## PI 18:0_18:3

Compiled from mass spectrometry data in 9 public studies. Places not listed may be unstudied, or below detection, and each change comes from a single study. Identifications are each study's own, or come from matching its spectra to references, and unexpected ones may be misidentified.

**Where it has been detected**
left ventricle (Homo sapiens): 2 studies
right ventricle (Ovis aries): 2 studies
bulb (Allium sativum): 1 study
skeletal muscle (Danio rerio): 1 study
fruit (Fragaria x ananassa): 1 study
leaf (Lactuca sativa): 1 study
fruit (Malus domestica): 1 study
C2C12 cells (Mus musculus): 1 study
liver (Mus musculus): 1 study
spleen (Myotis lucifugus): 1 study
spleen (Myotis lucifugus with Pseudogymnoascus destructans): 1 study
leaf (Ocimum basilicum): 1 study